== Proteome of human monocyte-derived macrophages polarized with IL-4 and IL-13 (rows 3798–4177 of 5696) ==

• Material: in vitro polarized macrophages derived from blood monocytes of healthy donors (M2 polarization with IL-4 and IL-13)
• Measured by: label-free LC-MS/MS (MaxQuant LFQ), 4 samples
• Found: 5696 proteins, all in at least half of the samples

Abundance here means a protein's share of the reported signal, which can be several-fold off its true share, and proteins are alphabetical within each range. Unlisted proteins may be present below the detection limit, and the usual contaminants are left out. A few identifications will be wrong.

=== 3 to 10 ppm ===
Protein AAR2 homolog (AAR2) [Q9Y312]; ATP-binding cassette sub-family B member 10, mitochondrial (ABCB10) [Q9NRK6]; Acyl-coenzyme A thioesterase 8 (ACOT8) [O14734]; Acylphosphatase-2 (ACYP2) [P14621]; Gamma-adducin (ADD3) [Q9UEY8]; Aftiphilin (AFTPH) [Q6ULP2]; Aryl hydrocarbon receptor (AHR) [P35869]; Delta-1-pyrroline-5-carboxylate synthase (ALDH18A1) [P54886]; UDP-N-acetylglucosamine transferase subunit ALG13 (ALG13) [Q9NP73]; Anaphase-promoting complex subunit 7 (ANAPC7) [Q9UJX3]; Ankyrin repeat and LEM domain-containing protein 2 (ANKLE2) [Q86XL3]; Ankyrin repeat and MYND domain-containing protein 2 (ANKMY2) [Q8IV38]; Acidic leucine-rich nuclear phosphoprotein 32 family member E (ANP32E) [Q9BTT0]; MICOS complex subunit MIC26 (APOO) [Q9BUR5]; Arfaptin-2 (ARFIP2) [P53365].
Rho GTPase-activating protein 27 (ARHGAP27) [Q6ZUM4]; Rho GTPase-activating protein 35 (ARHGAP35) [Q9NRY4]; ADP-ribosylation factor-like protein 15 (ARL15) [Q9NXU5]; Armadillo repeat-containing protein 1 (ARMC1) [Q9NVT9]; Armadillo repeat-containing protein 10 (ARMC10) [Q8N2F6]; cAMP-regulated phosphoprotein 19 (ARPP19) [P56211]; Activating signal cointegrator 1 complex subunit 1 (ASCC1) [Q8N9N2]; Cysteine protease ATG4B (ATG4B) [Q9Y4P1]; Autophagy-related protein 9A (ATG9A) [Q7Z3C6]; Phospholipid-transporting ATPase IG (ATP11C) [Q8NB49]; Plasma membrane calcium-transporting ATPase 3 (ATP2B3) [Q16720]; Ataxin-3 (ATXN3) [P54252]; Late secretory pathway protein AVL9 homolog (AVL9) [Q8NBF6]; Beta-1,3-glucosyltransferase (B3GLCT) [Q6Y288]; BAG family molecular chaperone regulator 5 (BAG5) [Q9UL15].
Tyrosine-protein kinase BAZ1B (BAZ1B) [Q9UIG0]; B-cell lymphoma/leukemia 10 (BCL10) [O95999]; Bcl-2-like protein 1 (BCL2L1) [Q07817]; Bridge-like lipid transfer protein family member 2 (BLTP2) [Q14667]; Bisphosphoglycerate mutase (BPGM) [P07738]; Biotinidase (BTD) [P43251]; Butyrophilin subfamily 2 member A1 (BTN2A1) [Q7KYR7]; Leydig cell tumor 10 kDa protein homolog (C19orf53) [Q9UNZ5]; Calcium-binding and coiled-coil domain-containing protein 2 (CALCOCO2) [Q13137]; Coiled-coil domain-containing protein 50 (CCDC50) [Q8IVM0]; Cyclin-K (CCNK) [O75909]; Scavenger receptor cysteine-rich type 1 protein M160 (CD163L1) [Q9NR16]; T-cell surface glycoprotein CD1b (CD1B) [P29016]; CMRF35-like molecule 8 (CD300A) [Q9UGN4]; Cell division cycle protein 16 homolog (CDC16) [Q13042].
Threonylcarbamoyladenosine tRNA methylthiotransferase (CDKAL1) [Q5VV42]; Choline/ethanolaminephosphotransferase 1 (CEPT1) [Q9Y6K0]; Ceramide synthase 5 (CERS5) [Q8N5B7]; Coiled-coil-helix-coiled-coil-helix domain-containing protein 7 (CHCHD7) [Q9BUK0]; Charged multivesicular body protein 5 (CHMP5) [Q9NZZ3]; Charged multivesicular body protein 7 (CHMP7) [Q8WUX9]; CLIP-associating protein 1 (CLASP1) [Q7Z460]; H(+)/Cl(-) exchange transporter 5 (CLCN5) [P51795]; Calmin (CLMN) [Q96JQ2]; Citramalyl-CoA lyase, mitochondrial (CLYBL) [Q8N0X4]; Chemerin-like receptor 1 (CMKLR1) [Q99788]; Cytochrome c oxidase assembly factor 7 (COA7) [Q96BR5]; Collagen alpha-1(VI) chain (COL6A1) [P12109]; NADPH-dependent 3-demethoxyubiquinone 3-hydroxylase, mitochondrial (COQ7) [Q99807]; Atypical kinase COQ8A, mitochondrial (COQ8A) [Q8NI60].
Cytoplasmic polyadenylation element-binding protein 4 (CPEB4) [Q17RY0]; Ceramide-1-phosphate transfer protein (CPTP) [Q5TA50]; Macrophage colony-stimulating factor 1 receptor (CSF1R) [P07333]; Casein kinase I isoform delta (CSNK1D/CSNK1E) [P48730]; Spliceosome-associated protein CWC15 homolog (CWC15) [Q9P013]; Ubiquitin carboxyl-terminal hydrolase CYLD (CYLD) [Q9NQC7]; Death-associated protein kinase 3 (DAPK3) [O43293]; Dual adapter for phosphotyrosine and 3-phosphotyrosine and 3-phosphoinositide (DAPP1) [Q9UN19]; mRNA-decapping enzyme 1A (DCP1A) [Q9NPI6]; DNA damage-binding protein 2 (DDB2) [Q92466]; Probable ATP-dependent RNA helicase DDX41 (DDX41) [Q9UJV9]; ATP-dependent RNA helicase DDX54 (DDX54) [Q8TDD1]; Probable ATP-dependent RNA helicase DDX60 (DDX60) [Q8IY21]; Peroxisomal 2,4-dienoyl-CoA reductase [(3E)-enoyl-CoA-producing] (DECR2) [Q9NUI1]; Sphingolipid delta(4)-desaturase DES1 (DEGS1) [O15121].
Derlin-2 (DERL2) [Q9GZP9]; Diacylglycerol O-acyltransferase 1 (DGAT1) [O75907]; Diacylglycerol kinase alpha (DGKA) [P23743]; Diacylglycerol kinase zeta (DGKZ) [Q13574]; Dihydroorotate dehydrogenase (quinone), mitochondrial (DHODH) [Q02127]; Deoxyhypusine synthase (DHPS) [P49366]; ATP-dependent RNA helicase DHX58 (DHX58) [Q96C10]; Dimethyladenosine transferase (DIMT1) [Q9UNQ2]; Disks large homolog 1 (DLG1) [Q12959]; Deoxyuridine 5'-triphosphate nucleotidohydrolase, mitochondrial (DUT) [P33316]; Dual specificity tyrosine-phosphorylation-regulated kinase 1A (DYRK1A) [Q13627]; Dual specificity tyrosine-phosphorylation-regulated kinase 4 (DYRK4) [Q9NR20]; Enhancer of mRNA-decapping protein 3 (EDC3) [Q96F86]; ER degradation-enhancing alpha-mannosidase-like protein 3 (EDEM3) [Q9BZQ6]; Endonuclease/exonuclease/phosphatase family domain-containing protein 1 (EEPD1) [Q7L9B9].
Probable RNA-binding protein EIF1AD (EIF1AD) [Q8N9N8]; Eukaryotic translation initiation factor 4E type 2 (EIF4E2) [O60573]; Elongin-A (ELOA) [Q14241]; Embigin (EMB) [Q6PCB8]; Ribosomal RNA small subunit methyltransferase NEP1 (EMG1) [Q92979]; EMILIN-2 (EMILIN2) [Q9BXX0]; Gamma-enolase (ENO2) [P09104]; Mammalian ependymin-related protein 1 (EPDR1) [Q9UM22]; Endoplasmic reticulum-Golgi intermediate compartment protein 2 (ERGIC2) [Q96RQ1]; Ethanolamine kinase 1 (ETNK1) [Q9HBU6]; Ecotropic viral integration site 5 protein homolog (EVI5) [O60447]; Exosome complex component CSL4 (EXOSC1) [Q9Y3B2]; Exosome complex component RRP45 (EXOSC9) [Q06265]; FAS-associated factor 1 (FAF1) [Q9UNN5]; F-box only protein 7 (FBXO7) [Q9Y3I1].
Squalene synthase (FDFT1) [P37268]; NADPH:adrenodoxin oxidoreductase, mitochondrial (FDXR) [P22570]; Ferry endosomal RAB5 effector complex subunit 3 (FERRY3) [Q9NQ89]; Four and a half LIM domains protein 3 (FHL3) [Q13643]; Folliculin (FLCN) [Q8NFG4]; pre-rRNA 2'-O-ribose RNA methyltransferase FTSJ3 (FTSJ3) [Q8IY81]; Frataxin, mitochondrial (FXN) [Q16595]; Large ribosomal subunit protein mL64 (GADD45GIP1) [Q8TAE8]; Gem-associated protein 5 (GEMIN5) [Q8TEQ6]; Guanine nucleotide-binding protein subunit alpha-11 (GNA11) [P29992]; Golgi integral membrane protein 4 (GOLIM4) [O00461]; Vesicle transport protein GOT1B (GOLT1B) [Q9Y3E0]; Glycerol-3-phosphate acyltransferase 3 (GPAT3) [Q53EU6]; Gephyrin (GPHN) [Q9NQX3]; G-patch domain and KOW motifs-containing protein (GPKOW) [Q92917].
Protein GPR107 (GPR107) [Q5VW38]; G protein-coupled receptor kinase 3 (GRK3) [P35626]; GSK3B-interacting protein (GSKIP) [Q9P0R6]; Glutathione S-transferase Mu 3 (GSTM3) [P21266]; Glutathione S-transferase Mu 4 (GSTM4) [Q03013]; Glutathione S-transferase theta-1 (GSTT1) [P30711]; Transcription initiation factor IIB (GTF2B) [Q00403]; General transcription factor IIE subunit 1 (GTF2E1) [P29083]; General transcription factor 3C polypeptide 1 (GTF3C1) [Q12789]; Translation factor GUF1, mitochondrial (GUF1) [Q8N442]; Very-long-chain (3R)-3-hydroxyacyl-CoA dehydratase 2 (HACD2) [Q6Y1H2]; Histidine--tRNA ligase, mitochondrial (HARS2) [P49590]; HCLS1-associated protein X-1 (HAX1) [O00165]; High mobility group protein B3 (HMGB3) [O15347]; High mobility group nucleosome-binding domain-containing protein 3 (HMGN3) [Q15651].
BLOC-3 complex member HPS1 (HPS1) [Q92902]; (3R)-3-hydroxyacyl-CoA dehydrogenase (HSD17B8) [Q92506]; Serine protease HTRA2, mitochondrial (HTRA2) [O43464]; Intercellular adhesion molecule 3 (ICAM3) [P32942]; Intraflagellar transport protein 25 homolog (IFT25) [Q9Y547]; Inositol polyphosphate 5-phosphatase K (INPP5K) [Q9BT40]; Integrator complex subunit 1 (INTS1) [Q8N201]; Integrator complex subunit 3 (INTS3) [Q68E01]; Integrator complex subunit 7 (INTS7) [Q9NVH2]; Importin-11 (IPO11) [Q9UI26]; Probable E3 ubiquitin-protein ligase IRF2BPL (IRF2BPL) [Q9H1B7]; Integrin alpha-3 (ITGA3) [P26006]; Protein jagunal homolog 1 (JAGN1) [Q8N5M9]; E3 ubiquitin-protein ligase KCMF1 (KCMF1) [Q9P0J7]; BTB/POZ domain-containing protein KCTD5 (KCTD5) [Q9NXV2].
Lysine-specific demethylase 3B (KDM3B) [Q7LBC6]; Uncharacterized protein KIAA0513 (KIAA0513) [O60268]; Kinesin light chain 4 (KLC4) [Q9NSK0]; EKC/KEOPS complex subunit LAGE3 (LAGE3) [Q14657]; La-related protein 7 (LARP7) [Q4G0J3]; Ribosomal biogenesis protein LAS1L (LAS1L) [Q9Y4W2]; Linker for activation of T-cells family member 2 (LAT2) [Q9GZY6]; Probable D-lactate dehydrogenase, mitochondrial (LDHD) [Q86WU2]; RNA polymerase-associated protein LEO1 (LEO1) [Q8WVC0]; Leukocyte immunoglobulin-like receptor subfamily B member 3 (LILRB3) [O75022]; Lysosomal cobalamin transport escort protein LMBD1 (LMBRD1) [Q9NUN5]; Leucine-rich repeat serine/threonine-protein kinase 2 (LRRK2) [Q5S007]; Large subunit GTPase 1 homolog (LSG1) [Q9H089]; Protein LSM12 (LSM12) [Q3MHD2]; Protein LSM14 homolog A (LSM14A) [Q8ND56].
Leukocyte-specific transcript 1 protein (LST1) [O00453]; Complex III assembly factor LYRM7 (LYRM7) [Q5U5X0]; LysM and putative peptidoglycan-binding domain-containing protein 2 (LYSMD2) [Q8IV50]; E3 ubiquitin-protein transferase MAEA (MAEA) [Q7L5Y9]; m-AAA protease-interacting protein 1, mitochondrial (MAIP1) [Q8WWC4]; Mucosa-associated lymphoid tissue lymphoma translocation protein 1 (MALT1) [Q9UDY8]; Endoplasmic reticulum mannosyl-oligosaccharide 1,2-alpha-mannosidase (MAN1B1) [Q9UKM7]; Epididymis-specific alpha-mannosidase (MAN2B2) [Q9Y2E5]; Mitogen-activated protein kinase kinase kinase 7 (MAP3K7) [O43318]; Megakaryocyte-associated tyrosine-protein kinase (MATK) [P42679]; Nucleotidyltransferase MB21D2 (MB21D2) [Q8IYB1]; Methylmalonyl-CoA epimerase, mitochondrial (MCEE) [Q96PE7]; Mapk-regulated corepressor-interacting protein 1 (MCRIP1) [C9JLW8]; Major facilitator superfamily domain-containing protein 12 (MFSD12) [Q6NUT3]; Methylated-DNA--protein-cysteine methyltransferase (MGMT) [P16455].
Allergin-1 (MILR1) [Q7Z6M3]; Microphthalmia-associated transcription factor (MITF) [O75030]; E3 ubiquitin-protein ligase makorin-2 (MKRN2) [Q9H000]; Target of rapamycin complex subunit LST8 (MLST8) [Q9BVC4]; Malonyl-CoA decarboxylase, mitochondrial (MLYCD) [O95822]; Vacuolar fusion protein MON1 homolog B (MON1B) [Q7L1V2]; Helicase MOV-10 (MOV10) [Q9HCE1]; Myelin protein zero-like protein 1 (MPZL1) [O95297]; Ras-related protein M-Ras (MRAS) [O14807]; C-type mannose receptor 2 (MRC2) [Q9UBG0]; Melanoregulin (MREG) [Q8N565]; Large ribosomal subunit protein bL17m (MRPL17) [Q9NRX2]; Large ribosomal subunit protein uL18m (MRPL18) [Q9H0U6]; Large ribosomal subunit protein uL22m (MRPL22) [Q9NWU5]; Large ribosomal subunit protein bL33m (MRPL33) [O75394].
Large ribosomal subunit protein mL41 (MRPL41) [Q8IXM3]; Large ribosomal subunit protein mL62 (MRPL58) [Q14197]; Small ribosomal subunit protein uS11m (MRPS11) [P82912]; Small ribosomal subunit protein uS15m (MRPS15) [P82914]; Small ribosomal subunit protein bS16m (MRPS16) [Q9Y3D3]; Small ribosomal subunit protein bS1m (MRPS28) [Q9Y2Q9]; Cytochrome c oxidase subunit 3 (MT-CO3) [P00414]; Monofunctional C1-tetrahydrofolate synthase, mitochondrial (MTHFD1L) [Q6UB35]; Phosphatidylinositol-3-phosphate phosphatase MTMR1 (MTMR1) [Q13613]; Multivesicular body subunit 12A (MVB12A) [Q96EY5]; ATP-dependent (S)-NAD(P)H-hydrate dehydratase (NAXD) [Q8IW45]; Nuclear cap-binding protein subunit 2 (NCBP2) [P52298]; Nuclear receptor coactivator 3 (NCOA3) [Q9Y6Q9]; NADH dehydrogenase [ubiquinone] 1 alpha subcomplex subunit 11 (NDUFA11) [Q86Y39]; NADH dehydrogenase [ubiquinone] 1 beta subcomplex subunit 2, mitochondrial (NDUFB2) [O95178].
NF-X1-type zinc finger protein NFXL1 (NFXL1) [Q6ZNB6]; H/ACA ribonucleoprotein complex subunit 2 (NHP2) [Q9NX24]; MKI67 FHA domain-interacting nucleolar phosphoprotein (NIFK) [Q9BYG3]; 60S ribosome subunit biogenesis protein NIP7 homolog (NIP7) [Q9Y221]; Nipped-B-like protein (NIPBL) [Q6KC79]; NLR family CARD domain-containing protein 3 (NLRC3) [Q7RTR2]; NLR family member X1 (NLRX1) [Q86UT6]; Nucleolar protein 11 (NOL11) [Q9H8H0]; Nucleolar MIF4G domain-containing protein 1 (NOM1) [Q5C9Z4]; Nucleolar protein 16 (NOP16) [Q9Y3C1]; NPC1-like intracellular cholesterol transporter 1 (NPC1L1) [Q9UHC9]; Nuclear receptor-binding factor 2 (NRBF2) [Q96F24]; Protein FAN (NSMAF) [Q92636]; 5'(3')-deoxyribonucleotidase, cytosolic type (NT5C) [Q8TCD5]; N-terminal Xaa-Pro-Lys N-methyltransferase 1 (NTMT1) [Q9BV86].
Oxidized purine nucleoside triphosphate hydrolase (NUDT1) [P36639]; ORM1-like protein 2 (ORMDL2) [Q53FV1]; Deubiquitinase OTUD6B (OTUD6B) [Q8N6M0]; Oxidation resistance protein 1 (OXR1) [Q8N573]; 3-oxoacyl-[acyl-carrier-protein] synthase, mitochondrial (OXSM) [Q9NWU1]; P2Y purinoceptor 11 (P2RY11) [Q96G91]; Proteasomal ATPase-associated factor 1 (PAAF1) [Q9BRP4]; Phosphoprotein associated with glycosphingolipid-enriched microdomains 1 (PAG1) [Q9NWQ8]; Pterin-4-alpha-carbinolamine dehydratase 2 (PCBD2) [Q9H0N5]; Pre-mRNA cleavage complex 2 protein Pcf11 (PCF11) [O94913]; PCI domain-containing protein 2 (PCID2) [Q5JVF3]; Phosphatidylcholine transfer protein (PCTP) [Q9UKL6]; Chronophin (PDXP) [Q96GD0]; Pyroglutamyl-peptidase 1 (PGPEP1) [Q9NXJ5]; Phosphatase and actin regulator 2 (PHACTR2) [O75167].
Phosphorylase b kinase regulatory subunit alpha, liver isoform (PHKA2) [P46019]; Phosphatidylinositol 4-kinase beta (PI4KB) [Q9UBF8]; GPI-anchor transamidase (PIGK) [Q92643]; Phosphatidylinositol 5-phosphate 4-kinase type-2 beta (PIP4K2B) [P78356]; Type 2 phosphatidylinositol 4,5-bisphosphate 4-phosphatase (PIP4P2) [Q8N4L2]; Pleckstrin homology domain-containing family O member 1 (PLEKHO1) [Q53GL0]; Phospholipid phosphatase 3 (PLPP3) [O14495]; Protein O-glucosyltransferase 1 (POGLUT1) [Q8NBL1]; DNA polymerase delta catalytic subunit (POLD1) [P28340]; DNA-directed RNA polymerases I and III subunit RPAC2 (POLR1D) [P0DPB6]; Periphilin-1 (PPHLN1) [Q8NEY8]; Protoporphyrinogen oxidase (PPOX) [P50336]; Serine/threonine-protein phosphatase 2A catalytic subunit beta isoform (PPP2CB) [P62714]; Peptidylprolyl isomerase domain and WD repeat-containing protein 1 (PPWD1) [Q96BP3]; Pre-mRNA-splicing factor 38A (PRPF38A) [Q8NAV1].
PH and SEC7 domain-containing protein 4 (PSD4) [Q8NDX1]; Proteasome activator complex subunit 4 (PSME4) [Q14997]; Prostaglandin reductase 3 (PTGR3) [Q8N4Q0]; Poliovirus receptor (PVR) [P15151]; Pyrroline-5-carboxylate reductase 2 (PYCR2) [Q96C36]; Ras-related protein Rab-34 (RAB34) [Q9BZG1]; GEL complex subunit OPTI (RAB5IF) [Q9BUV8]; Ral GTPase-activating protein subunit beta (RALGAPB) [Q86X10]; Ran-binding protein 10 (RANBP10) [Q6VN20]; Ras GTPase-activating protein 2 (RASA2) [Q15283]; Ras GTPase-activating protein 4 (RASA4/RASA4B) [O43374]; Ras association domain-containing protein 4 (RASSF4) [Q9H2L5]; Retinoblastoma-binding protein 5 (RBBP5) [Q15291]; Retinoid-binding protein 7 (RBP7) [Q96R05]; Reticulophagy regulator 2 (RETREG2) [Q8NC44].
Regulator of G-protein signaling 19 (RGS19) [P49795]; Inactive rhomboid protein 2 (RHBDF2) [Q6PJF5]; Rab-interacting lysosomal protein (RILP) [Q96NA2]; E3 ubiquitin-protein ligase RING1 (RING1) [Q06587]; RAD50-interacting protein 1 (RINT1) [Q6NUQ1]; Ribonuclease H2 subunit B (RNASEH2B) [Q5TBB1]; E3 ubiquitin-protein ligase RNF126 (RNF126) [Q9BV68]; Ribose-5-phosphate isomerase (RPIA) [P49247]; Ribonuclease P protein subunit p30 (RPP30) [P78346]; Ribosomal protein S6 kinase beta-1 (RPS6KB1) [P23443]; Ribonucleoside-diphosphate reductase subunit M2 B (RRM2B) [Q7LG56]; Ribosomal RNA processing protein 1 homolog A (RRP1) [P56182]; Replication termination factor 2 (RTF2) [Q9BY42]; RWD domain-containing protein 4 (RWDD4) [Q6NW29]; SAP30-binding protein (SAP30BP) [Q9UHR5].
Myotubularin-related protein 5 (SBF1) [O95248]; Sec1 family domain-containing protein 2 (SCFD2) [Q8WU76]; Protein SDA1 homolog (SDAD1) [Q9NVU7]; P-selectin glycoprotein ligand 1 (SELPLG) [Q14242]; Serine incorporator 1 (SERINC1) [Q9NRX5]; SH3 domain-binding protein 2 (SH3BP2) [P78314]; Sigma non-opioid intracellular receptor 1 (SIGMAR1) [Q99720]; Excitatory amino acid transporter 1 (SLC1A3) [P43003]; Neutral amino acid transporter A (SLC1A4) [P43007]; Electrogenic aspartate/glutamate antiporter SLC25A12, mitochondrial (SLC25A12) [O75746]; Solute carrier family 38 member 10 (SLC38A10) [Q9HBR0]; Equilibrative nucleobase transporter 1 (SLC43A3) [Q8NBI5]; Choline transporter-like protein 1 (SLC44A1) [Q8WWI5]; Sodium/myo-inositol cotransporter (SLC5A3) [P53794]; Sarcolemmal membrane-associated protein (SLMAP) [Q14BN4].
SWI/SNF-related matrix-associated actin-dependent regulator of chromatin subfamily D member 1 (SMARCD1) [Q96GM5]; Nonsense-mediated mRNA decay factor SMG8 (SMG8) [Q8ND04]; Survival of motor neuron-related-splicing factor 30 (SMNDC1) [O75940]; Snurportin-1 (SNUPN) [O95149]; Spastin (SPAST) [Q9UBP0]; Mitochondrial inner membrane m-AAA protease component paraplegin (SPG7) [Q9UQ90]; Kunitz-type protease inhibitor 2 (SPINT2) [O43291]; Steroid receptor RNA activator 1 (SRA1) [Q9HD15]; S1 RNA-binding domain-containing protein 1 (SRBD1) [Q8N5C6]; Polyprenal reductase (SRD5A3) [Q9H8P0]; SRSF protein kinase 2 (SRPK2) [P78362]; Spermatid perinuclear RNA-binding protein (STRBP) [Q96SI9]; ATP-dependent RNA helicase SUPV3L1, mitochondrial (SUPV3L1) [Q8IYB8]; Surfeit locus protein 1 (SURF1) [Q15526]; SUZ RNA-binding domain-containing (SZRD1) [Q7Z422].
RISC-loading complex subunit TARBP2 (TARBP2) [Q15633]; Protein TASOR (TASOR) [Q9UK61]; TBC1 domain family member 10A (TBC1D10A) [Q9BXI6]; TBC1 domain family member 17 (TBC1D17) [Q9HA65]; Transcription elongation factor A protein-like 3 (TCEAL3/TCEAL5/TCEAL6) [Q969E4]; Tyrosyl-DNA phosphodiesterase 2 (TDP2) [O95551]; Tectonin beta-propeller repeat-containing protein 1 (TECPR1) [Q7Z6L1]; Telomerase protein component 1 (TEP1) [Q99973]; Telomeric repeat-binding factor 2-interacting protein 1 (TERF2IP) [Q9NYB0]; Testis-expressed protein 10 (TEX10) [Q9NXF1]; Testis-expressed protein 2 (TEX2) [Q8IWB9]; Protein THEM6 (THEM6) [Q8WUY1]; THO complex subunit 1 (THOC1) [Q96FV9]; Thiamine-triphosphatase (THTPA) [Q9BU02]; tRNA (guanine(6)-N(2))-methyltransferase THUMP3 (THUMPD3) [Q9BV44].
Mitochondrial import inner membrane translocase subunit Tim10 B (TIMM10B) [Q9Y5J6]; Mitochondrial import inner membrane translocase subunit Tim21 (TIMM21) [Q9BVV7]; Thymidine kinase 2, mitochondrial (TK2) [O00142]; Toll-like receptor 7 (TLR7) [Q9NYK1]; Transmembrane 6 superfamily member 1 (TM6SF1) [Q9BZW5]; Transmembrane emp24 domain-containing protein 3 (TMED3) [Q9Y3Q3]; Transmembrane protein 104 (TMEM104) [Q8NE00]; Transmembrane protein 245 (TMEM245) [Q9H330]; Trimeric intracellular cation channel type B (TMEM38B) [Q9NVV0]; Transmembrane protein 50A (TMEM50A) [O95807]; Transmembrane protein 87A (TMEM87A) [Q8NBN3]; Transmembrane protein with metallophosphoesterase domain (TMPPE) [Q6ZT21]; TRAF2 and NCK-interacting protein kinase (TNIK) [Q9UKE5]; Mitochondrial import receptor subunit TOM6 homolog (TOMM6) [Q96B49]; Tumor protein p53-inducible protein 11 (TP53I11) [E9PIK4].
EKC/KEOPS complex subunit TPRKB (TPRKB) [Q9Y3C4]; Tripartite motif-containing protein 3 (TRIM3) [O75382]; E3 ubiquitin-protein ligase TRIM33 (TRIM33) [Q9UPN9]; E3 ubiquitin-protein ligase TRIM56 (TRIM56) [Q9BRZ2]; Telomerase RNA component interacting RNase (TRIR) [Q9BQ61]; Hamartin (TSC1) [Q92574]; Tetraspanin-14 (TSPAN14) [Q8NG11]; Tetratricopeptide repeat protein 39B (TTC39B) [Q5VTQ0]; Gamma-tubulin complex component 3 (TUBGCP3) [Q96CW5]; (E3-independent) E2 ubiquitin-conjugating enzyme (UBE2O) [Q9C0C9]; Ubiquitin-like protein 4A (UBL4A) [P11441]; Ubiquilin-2 (UBQLN2) [Q9UHD9]; Ubiquilin-4 (UBQLN4) [Q9NRR5]; UBX domain-containing protein 7 (UBXN7) [O94888]; Regulator of nonsense transcripts 2 (UPF2) [Q9HAU5].
Ubiquitin-related modifier 1 (URM1) [Q9BTM9]; Vacuolar ATPase assembly protein VMA12 (VMA12) [Q8N511]; Intermembrane lipid transfer protein VPS13D (VPS13D) [Q5THJ4]; von Willebrand factor A domain-containing protein 8 (VWA8) [A3KMH1]; WD repeat-containing protein 3 (WDR3) [Q9UNX4]; WD repeat-containing protein 43 (WDR43) [Q15061]; WD repeat-containing protein 55 (WDR55) [Q9H6Y2]; Pre-mRNA-splicing factor SYF1 (XAB2) [Q9HCS7]; Tyrosine--tRNA ligase, mitochondrial (YARS2) [Q9Y2Z4]; Protein YIF1B (YIF1B) [Q5BJH7]; Protein YIPF3 (YIPF3) [Q9GZM5]; ATP-dependent zinc metalloprotease YME1L1 (YME1L1) [Q96TA2]; Protein yippee-like 5 (YPEL5) [P62699]; E3 SUMO-protein ligase ZBED1 (ZBED1) [O96006]; Palmitoyltransferase ZDHHC5 (ZDHHC5) [Q9C0B5].
mRNA decay activator protein ZFP36L1 (ZFP36L1) [Q07352]; Zinc finger FYVE domain-containing protein 1 (ZFYVE1) [Q9HBF4]; Abscission/NoCut checkpoint regulator (ZFYVE19) [Q96K21]; Zinc finger FYVE domain-containing protein 21 (ZFYVE21) [Q9BQ24]; Zinc finger MIZ domain-containing protein 1 (ZMIZ1) [Q9ULJ6].